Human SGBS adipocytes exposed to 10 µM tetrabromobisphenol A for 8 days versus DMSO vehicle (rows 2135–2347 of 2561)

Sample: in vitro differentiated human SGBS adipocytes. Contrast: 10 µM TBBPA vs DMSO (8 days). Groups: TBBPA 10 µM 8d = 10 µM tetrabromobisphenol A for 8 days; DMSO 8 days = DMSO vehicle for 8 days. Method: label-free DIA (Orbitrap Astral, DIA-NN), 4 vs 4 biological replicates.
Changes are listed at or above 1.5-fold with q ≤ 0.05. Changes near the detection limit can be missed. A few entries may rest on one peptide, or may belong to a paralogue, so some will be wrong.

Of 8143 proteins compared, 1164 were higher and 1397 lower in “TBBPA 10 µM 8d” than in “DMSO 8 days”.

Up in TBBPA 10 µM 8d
Gene	Protein name	Fold change	Consistent replicates	q
ITPR3	Inositol 1,4,5-trisphosphate-gated calcium channel ITPR3	1.6x	4/4	0.0003
TLCD2	TLC domain-containing protein 2	1.6x	4/4	0.001
CCNY	Cyclin-Y	1.6x	4/4	0.003
ATP2A2	Sarcoplasmic/endoplasmic reticulum calcium ATPase 2	1.6x	4/4	4e-06
GRB10	Growth factor receptor-bound protein 10	1.6x	4/4	0.003
MYO1B	Unconventional myosin-Ib	1.6x	4/4	0.0004
RAB34	Ras-related protein Rab-34	1.6x	4/4	0.0005
NTM	Neurotrimin	1.6x	4/4	0.003
CARNMT1	Carnosine N-methyltransferase	1.6x	4/4	0.04
SLC49A4	Solute carrier family 49 member 4	1.6x	4/4	0.01
THSD4	Thrombospondin type-1 domain-containing protein 4	1.6x	4/4	0.002
ATRAID	All-trans retinoic acid-induced differentiation factor	1.6x	4/4	0.0005
IGF2	Insulin-like growth factor 2	1.6x	4/4	0.0003
TENT5A	Terminal nucleotidyltransferase 5A	1.6x	4/4	0.04
AHR	Aryl hydrocarbon receptor	1.6x	4/4	0.006
MYO9B	Unconventional myosin-IXb	1.6x	4/4	4e-05
COL8A1	Collagen alpha-1(VIII) chain	1.6x	4/4	0.02
MFAP4	Microfibril-associated glycoprotein 4	1.6x	4/4	0.001
RTN4	Reticulon-4	1.6x	4/4	2e-05
LMAN1	Protein ERGIC-53	1.6x	4/4	6e-05
TRMT61A	tRNA (adenine(58)-N(1))-methyltransferase catalytic subunit TRMT61A	1.6x	4/4	0.01
LPL	Lipoprotein lipase	1.6x	4/4	0.03
ESYT1	Extended synaptotagmin-1	1.6x	4/4	4e-06
PWP2	Periodic tryptophan protein 2 homolog	1.6x	4/4	0.008
CCDC167	Coiled-coil domain-containing protein 167	1.6x	4/4	0.003
ASB6	Ankyrin repeat and SOCS box protein 6	1.6x	4/4	0.01
OSBPL2	Oxysterol-binding protein-related protein 2	1.6x	4/4	0.0001
PAWR	PRKC apoptosis WT1 regulator protein	1.6x	4/4	0.001
CEBPZOS	Protein CEBPZOS	1.6x	4/4	0.004
ARHGDIB	Rho GDP-dissociation inhibitor 2	1.6x	4/4	0.02
XYLB	Xylulose kinase	1.6x	4/4	0.0001
NMT2	Glycylpeptide N-tetradecanoyltransferase 2	1.6x	4/4	8e-05
THEM6	Protein THEM6	1.6x	4/4	3e-05
RHBDD1	Rhomboid-related protein 4	1.6x	4/4	0.004
PFN2	Profilin-2	1.6x	4/4	0.0002
TRIM11	E3 ubiquitin-protein ligase TRIM11	1.6x	4/4	0.007
TOMM40	Mitochondrial import receptor subunit TOM40 homolog	1.6x	4/4	1e-05
NNMT	Nicotinamide N-methyltransferase	1.6x	4/4	0.002
GPX1	Glutathione peroxidase 1	1.5x	4/4	0.0003
SLC6A9	Sodium- and chloride-dependent glycine transporter 1	1.5x	4/4	0.007
ITGAV	Integrin alpha-V	1.5x	4/4	0.0002
AFF4	AF4/FMR2 family member 4	1.5x	4/4	0.008
LEMD2	LEM domain-containing protein 2	1.5x	4/4	7e-05
TMEM208	Transmembrane protein 208	1.5x	4/4	0.009
EMC9	ER membrane protein complex subunit 9	1.5x	4/4	0.002
GYG1	Glycogenin-1	1.5x	4/4	8e-05
VAV2	Guanine nucleotide exchange factor VAV2	1.5x	4/4	0.007
TMEM205	Transmembrane protein 205	1.5x	4/4	0.0007
DEK	Protein DEK	1.5x	4/4	1e-05
GNL3L	Guanine nucleotide-binding protein-like 3-like protein	1.5x	4/4	0.005
PKD2	Polycystin-2	1.5x	4/4	0.0005
AAK1	AP2-associated protein kinase 1	1.5x	4/4	2e-05
ATXN1	Ataxin-1	1.5x	4/4	0.01
CROT	Peroxisomal carnitine O-octanoyltransferase	1.5x	4/4	0.0009
SDSL	Serine dehydratase-like	1.5x	4/4	3e-05
PRDX3	Thioredoxin-dependent peroxide reductase, mitochondrial	1.5x	4/4	0.01
SLC44A2	Choline transporter-like protein 2	1.5x	4/4	0.0008
ETHE1	Persulfide dioxygenase ETHE1, mitochondrial	1.5x	4/4	0.01
LSM4	U6 snRNA-associated Sm-like protein LSm4	1.5x	4/4	0.0001
STT3B	Dolichyl-diphosphooligosaccharide--protein glycosyltransferase subunit STT3B	1.5x	4/4	7e-05
REPS1	RalBP1-associated Eps domain-containing protein 1	1.5x	4/4	3e-05
GPCPD1	Glycerophosphocholine phosphodiesterase GPCPD1	1.5x	4/4	0.0008
PPP1R18	Phostensin	1.5x	4/4	0.0006
STX3	Syntaxin-3	1.5x	4/4	0.004
TBL2	Transducin beta-like protein 2	1.5x	4/4	8e-06
HSPD1	60 kDa heat shock protein, mitochondrial	1.5x	4/4	3e-05
BLOC1S5	Biogenesis of lysosome-related organelles complex 1 subunit 5	1.5x	4/4	0.0003
PIGL	N-acetylglucosaminyl-phosphatidylinositol de-N-acetylase	1.5x	4/4	0.04
ULK1	Serine/threonine-protein kinase ULK1	1.5x	4/4	0.003
GAN	Gigaxonin	1.5x	4/4	0.0001
VPS13C	Intermembrane lipid transfer protein VPS13C	1.5x	4/4	3e-05
SGPP1	Sphingosine-1-phosphate phosphatase 1	1.5x	4/4	0.0005
EML3	Echinoderm microtubule-associated protein-like 3	1.5x	4/4	4e-05
PAK1IP1	p21-activated protein kinase-interacting protein 1	1.5x	4/4	0.0004
RB1CC1	RB1-inducible coiled-coil protein 1	1.5x	4/4	0.0001
CYBC1	Cytochrome b-245 chaperone 1	1.5x	4/4	0.001
DERL2	Derlin-2	1.5x	4/4	0.0004
GATD3	Glutamine amidotransferase-like class 1 domain-containing protein 3, mitochondrial	1.5x	4/4	0.0008
CDC42BPA	Serine/threonine-protein kinase MRCK alpha	1.5x	4/4	4e-05
KATNB1	Katanin p80 WD40 repeat-containing subunit B1	1.5x	4/4	0.0002
ALDH18A1	Delta-1-pyrroline-5-carboxylate synthase	1.5x	4/4	3e-05
COPZ2	Coatomer subunit zeta-2	1.5x	4/4	4e-05
THY1	Thy-1 membrane glycoprotein	1.5x	4/4	9e-06
Q6ZSR9	Uncharacterized protein FLJ45252	1.5x	4/4	0.0005
FCGRT	IgG receptor FcRn large subunit p51	1.5x	4/4	0.0003
MYADM	Myeloid-associated differentiation marker	1.5x	4/4	0.007
NADK2	NAD kinase 2, mitochondrial	1.5x	4/4	6e-05
PUS1	Pseudouridylate synthase 1 homolog	1.5x	4/4	0.0003
HP1BP3	Heterochromatin protein 1-binding protein 3	1.5x	4/4	0.0001
TMEM267	Transmembrane protein 267	1.5x	4/4	0.02
CD151	CD151 antigen	1.5x	4/4	0.0002
MTX3	Metaxin-3	1.5x	4/4	2e-05
EIF1AY	Eukaryotic translation initiation factor 1A, Y-chromosomal	1.5x	4/4	2e-05
TM7SF3	Transmembrane 7 superfamily member 3	1.5x	4/4	0.01
COL23A1	Collagen alpha-1(XXIII) chain	1.5x	4/4	0.001
C1D	Nuclear nucleic acid-binding protein C1D	1.5x	4/4	0.01
PLCB1	1-phosphatidylinositol 4,5-bisphosphate phosphodiesterase beta-1	1.5x	4/4	0.005
SYVN1	E3 ubiquitin-protein ligase synoviolin	1.5x	4/4	3e-05
FTSJ1	tRNA (cytidine(32)/guanosine(34)-2'-O)-methyltransferase	1.5x	4/4	0.006
LARS1	Leucine--tRNA ligase, cytoplasmic	1.5x	4/4	3e-05
AATF	Protein AATF	1.5x	4/4	0.03
ZNF800	Zinc finger protein 800	1.5x	4/4	0.005
CSRP2	Cysteine and glycine-rich protein 2	1.5x	4/4	0.0005
NGDN	Neuroguidin	1.5x	4/4	0.01
LGALS8	Galectin-8	1.5x	4/4	0.03
NIFK	MKI67 FHA domain-interacting nucleolar phosphoprotein	1.5x	4/4	0.002

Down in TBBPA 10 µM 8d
Gene	Protein name	Fold change	Consistent replicates	q
UBAC2	Ubiquitin-associated domain-containing protein 2	1.7x	4/4	6e-05
ACVRL1	Activin receptor type-1-like	1.7x	3/3	0.02
ARFGEF1	Brefeldin A-inhibited guanine nucleotide-exchange protein 1	1.7x	4/4	3e-06
DENND4C	DENN domain-containing protein 4C	1.7x	4/4	3e-05
TRMT61B	tRNA (adenine(58)-N(1))-methyltransferase, mitochondrial	1.7x	4/4	0.0005
TMBIM1	Protein lifeguard 3	1.7x	4/4	0.001
PEX10	Peroxisome biogenesis factor 10	1.7x	4/4	0.0004
ARHGAP31	Rho GTPase-activating protein 31	1.7x	4/4	8e-05
LAMC1	Laminin subunit gamma-1	1.7x	4/4	1e-05
PEX6	Peroxisomal ATPase PEX6	1.7x	4/4	0.001
INPP5F	Phosphatidylinositide phosphatase SAC2	1.7x	4/4	0.0003
PTDSS2	Phosphatidylserine synthase 2	1.7x	4/4	1e-05
HSP90AB2P	Putative heat shock protein HSP 90-beta 2	1.7x	3/3	0.003
STAU1	Double-stranded RNA-binding protein Staufen homolog 1	1.7x	4/4	6e-05
PAPPA	Pappalysin-1	1.7x	4/4	0.03
MRPS23	Small ribosomal subunit protein mS23	1.7x	4/4	1e-05
ZCCHC24	Zinc finger CCHC domain-containing protein 24	1.7x	4/4	0.01
ARFGAP2	ADP-ribosylation factor GTPase-activating protein 2	1.7x	4/4	2e-05
TANGO6	Transport and Golgi organization protein 6 homolog	1.7x	4/4	0.0002
B3GNT2	N-acetyllactosaminide beta-1,3-N-acetylglucosaminyltransferase 2	1.7x	4/4	0.001
BTD	Biotinidase	1.7x	4/4	0.0003
MRM1	rRNA methyltransferase 1, mitochondrial	1.7x	4/4	0.02
PRADC1	Protease-associated domain-containing protein 1	1.7x	4/4	0.05
ROGDI	Protein rogdi homolog	1.7x	4/4	0.005
ITIH5	Inter-alpha-trypsin inhibitor heavy chain H5	1.6x	4/4	2e-05
GSTT1	Glutathione S-transferase theta-1	1.6x	4/4	3e-05
UBE3B	Ubiquitin-protein ligase E3B	1.6x	4/4	0.0001
AKR1C3	Aldo-keto reductase family 1 member C3	1.6x	4/4	2e-05
NHSL3	NHS-like protein 3	1.6x	4/4	0.0006
SERPINA3	Alpha-1-antichymotrypsin	1.6x	4/4	0.009
PLA2R1	Secretory phospholipase A2 receptor	1.6x	4/4	0.0004
SLC18B1	MFS-type transporter SLC18B1	1.6x	4/4	0.005
LRRC28	Leucine-rich repeat-containing protein 28	1.6x	4/4	0.01
DAG1	Dystroglycan 1	1.6x	4/4	3e-05
PCOLCE2	Procollagen C-endopeptidase enhancer 2	1.6x	4/4	0.0002
RNF14	E3 ubiquitin-protein ligase RNF14	1.6x	4/4	3e-06
USP10	Ubiquitin carboxyl-terminal hydrolase 10	1.6x	4/4	4e-05
UGGT1	UDP-glucose:glycoprotein glucosyltransferase 1	1.6x	4/4	3e-06
SLC25A16	Solute carrier family 25 member 16	1.6x	4/4	5e-05
ANGPTL2	Angiopoietin-related protein 2	1.6x	4/4	6e-05
SLC39A10	Zinc transporter ZIP10	1.6x	4/4	8e-05
CHCHD10	Coiled-coil-helix-coiled-coil-helix domain-containing protein 10, mitochondrial	1.6x	4/4	0.02
INTS1	Integrator complex subunit 1	1.6x	4/4	3e-06
PPP2R5C	Serine/threonine-protein phosphatase 2A 56 kDa regulatory subunit gamma isoform	1.6x	4/4	7e-05
LTV1	Protein LTV1 homolog	1.6x	4/4	0.0008
FBXL17	F-box/LRR-repeat protein 17	1.6x	4/4	0.002
SLC12A4	Solute carrier family 12 member 4	1.6x	4/4	3e-06
MKLN1	Muskelin	1.6x	4/4	0.001
GPC6	Glypican-6	1.6x	4/4	1e-05
FBXO17	F-box only protein 17	1.6x	4/4	0.0005
ADAMTS12	A disintegrin and metalloproteinase with thrombospondin motifs 12	1.6x	4/4	0.0002
TRABD2A	Metalloprotease TIKI1	1.6x	3/3	0.04
PHYKPL	5-phosphohydroxy-L-lysine phospho-lyase	1.6x	4/4	0.0001
PLIN4	Perilipin-4	1.6x	4/4	0.0004
APC	Adenomatous polyposis coli protein	1.6x	4/4	0.0005
CFH	Complement factor H	1.6x	4/4	0.003
SLC25A46	Mitochondrial outer membrane protein SLC25A46	1.6x	4/4	1e-05
INTS3	Integrator complex subunit 3	1.6x	4/4	1e-05
GALNT5	Polypeptide N-acetylgalactosaminyltransferase 5	1.6x	4/4	0.002
TGM2	Protein-glutamine gamma-glutamyltransferase 2	1.6x	4/4	5e-05
PEX1	Peroxisomal ATPase PEX1	1.6x	4/4	7e-05
CDS2	Phosphatidate cytidylyltransferase 2	1.6x	4/4	0.005
SLC1A3	Excitatory amino acid transporter 1	1.6x	4/4	0.03
NDUFA12	NADH dehydrogenase [ubiquinone] 1 alpha subcomplex subunit 12	1.6x	4/4	2e-05
AK1	Adenylate kinase isoenzyme 1	1.6x	4/4	3e-05
DENND2B	DENN domain-containing protein 2B	1.6x	4/4	0.006
NEK4	Serine/threonine-protein kinase Nek4	1.6x	3/3	0.03
PRELID1	PRELI domain-containing protein 1, mitochondrial	1.6x	4/4	0.01
RAB7B	Ras-related protein Rab-7b	1.6x	4/4	0.002
MRPS2	Small ribosomal subunit protein uS2m	1.6x	4/4	0.0009
ARMT1	Damage-control phosphatase ARMT1	1.6x	4/4	5e-05
USF2	Upstream stimulatory factor 2	1.6x	4/4	0.03
GLCCI1	Glucocorticoid-induced transcript 1 protein	1.6x	4/4	0.003
NEU1	Sialidase-1	1.6x	4/4	1e-05
SNIP1	Smad nuclear-interacting protein 1	1.6x	4/4	0.04
FZD7	Frizzled-7	1.6x	4/4	0.02
FBLN2	Fibulin-2	1.6x	4/4	0.005
DROSHA	Ribonuclease 3	1.6x	4/4	0.007
TTF2	Transcription termination factor 2	1.6x	4/4	0.0008
OGDHL	2-oxoglutarate dehydrogenase-like, mitochondrial	1.6x	3/3	0.03
COL6A2	Collagen alpha-2(VI) chain	1.6x	4/4	9e-05
SETD1A	Histone-lysine N-methyltransferase SETD1A	1.6x	4/4	0.02
PITPNM1	Membrane-associated phosphatidylinositol transfer protein 1	1.6x	4/4	7e-05
PPP6R3	Serine/threonine-protein phosphatase 6 regulatory subunit 3	1.6x	4/4	6e-05
TRMT2B	tRNA (uracil-5-)-methyltransferase homolog B	1.6x	4/4	0.004
SH2B1	SH2B adapter protein 1	1.6x	4/4	0.0009
EBF1	Transcription factor COE1	1.6x	4/4	0.001
PHLDB2	Pleckstrin homology-like domain family B member 2	1.6x	4/4	3e-05
PARP10	Protein mono-ADP-ribosyltransferase PARP10	1.6x	4/4	0.0003
MRPS22	Small ribosomal subunit protein mS22	1.6x	4/4	3e-05
COX17	Cytochrome c oxidase copper chaperone	1.6x	4/4	0.0001
CACUL1	CDK2-associated and cullin domain-containing protein 1	1.6x	4/4	0.0004
SEPTIN9	Septin-9	1.6x	4/4	4e-06
RBBP4	Histone-binding protein RBBP4	1.6x	4/4	0.01
PPP2CA	Serine/threonine-protein phosphatase 2A catalytic subunit alpha isoform	1.6x	4/4	0.002
NFIC	Nuclear factor 1 C-type	1.6x	4/4	0.0003
ZMYM4	Zinc finger MYM-type protein 4	1.6x	4/4	0.002
PARVB	Beta-parvin	1.6x	4/4	0.001
FAM118B	Protein FAM118B	1.6x	4/4	0.0002
KIF1C	Kinesin-like protein KIF1C	1.6x	4/4	9e-05
MRTFA	Myocardin-related transcription factor A	1.6x	4/4	0.003
PHAX	Phosphorylated adapter RNA export protein	1.6x	4/4	0.0003
RGN	Regucalcin	1.6x	4/4	5e-05
PCNT	Pericentrin	1.6x	4/4	0.0005
LGALS3	Galectin-3	1.6x	4/4	0.0008
ARB2A	Cotranscriptional regulator ARB2A	1.6x	4/4	0.0001
TRAFD1	TRAF-type zinc finger domain-containing protein 1	1.6x	4/4	0.0002